Saccharomyces cerevisiae GPG1 (Heterotrimeric G protein gamma subunit GPG1)

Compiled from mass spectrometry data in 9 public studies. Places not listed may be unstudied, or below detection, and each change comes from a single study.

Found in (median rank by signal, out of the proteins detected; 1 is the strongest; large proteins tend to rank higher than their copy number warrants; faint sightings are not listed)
colonies | rank 1400 of 2500 (1 study)

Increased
tunicamycin (4 h) vs untreated, in wild-type Saccharomyces cerevisiae cells grown in SCD medium: quantified only in WT tunicamycin 4 h (n=4)
tunicamycin (4 h) vs untreated, in rpn4 deletion cells, in wild-type Saccharomyces cerevisiae cells grown in SCD medium: 3.8-fold (n=4)
2 h glycerol at 37°C vs glucose, wild type, in Saccharomyces cerevisiae BY4741 cells: quantified only in WT glycerol (n=4)
ethanol vs glucose as carbon source, wild type, in Saccharomyces cerevisiae cells: quantified only in WT ethanol (n=4)
Sam37 S194E,S199E,T201E phosphomimetic mutant vs wild type, both at 37 °C, in mitochondria isolated from Saccharomyces cerevisiae YPH499 cells: 1.9-fold (n=4)
37 °C vs 23 °C in wild type, in mitochondria isolated from Saccharomyces cerevisiae YPH499 cells: 6.8-fold (n=4)

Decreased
two-compartment scale-down system with glucose gradients vs single well-mixed chemostat, in glucose-limited chemostat cultures of Saccharomyces cerevisiae CEN.PK113-7D: 1.6-fold (n=18)
2 h recovery vs YPE growth, wild type, in Saccharomyces cerevisiae cells: 3.6-fold (n=3)

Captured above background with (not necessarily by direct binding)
GFP-Atg11 pull-down vs GFP alone, in anti-GFP pull-downs from phosphate-starved Saccharomyces cerevisiae cells: 5.6-fold (n=4)
Phb2-FLAG pull-down vs untagged wild-type control, LDS elution, in anti-FLAG pull-downs from lysed mitochondria of Saccharomyces cerevisiae: quantified only in Phb2-FLAG (n=3)